Homo sapiens DKFZp667H197 – RNA-binding protein 12

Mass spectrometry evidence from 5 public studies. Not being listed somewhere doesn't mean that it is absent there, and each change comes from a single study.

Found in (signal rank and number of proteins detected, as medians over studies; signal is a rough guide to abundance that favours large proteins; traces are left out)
T2 cells: no. 680 of 4700 (1 study)
gingival fibroblasts (Homo sapiens with Human alphaherpesvirus 1): no. 1600 of 5200 (1 study)
craniopharyngioma: no. 1700 of 5300 (1 study)
hTERT-BJ-5ta fibroblasts: no. 1200 of 2300 (1 study)
coronary artery smooth muscle cells: no. 2400 of 3800 (1 study)